## Glutamylphenylalanine

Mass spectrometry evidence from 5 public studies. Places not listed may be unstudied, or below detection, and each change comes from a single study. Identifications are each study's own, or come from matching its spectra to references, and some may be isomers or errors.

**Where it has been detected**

- urine (Homo sapiens) | 1 study
- blood plasma (Homo sapiens) | 1 study
- fetal liver (Mus musculus) | 1 study
- coastal seawater (microbial community) | 1 study
- open ocean seawater (microbial community) | 1 study

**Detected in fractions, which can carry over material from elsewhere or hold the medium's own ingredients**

- egg, polar extract (Apis mellifera) | 1 study